# HSD17B6, Hydroxysteroid 17-beta dehydrogenase 6, Sus scrofa

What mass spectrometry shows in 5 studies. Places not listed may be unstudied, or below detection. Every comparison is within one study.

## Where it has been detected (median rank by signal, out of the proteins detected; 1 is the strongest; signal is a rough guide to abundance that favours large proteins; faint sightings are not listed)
liver | #270 of 3700 (2 studies, 91 to 450)
caudate nucleus | #3100 of 5100 (1 study)

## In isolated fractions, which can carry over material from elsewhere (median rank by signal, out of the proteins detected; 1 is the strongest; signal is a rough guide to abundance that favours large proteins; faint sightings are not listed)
liver, microsomes | #17 of 1800 (1 study)
liver, microsomes | #28 of 1600 (1 study)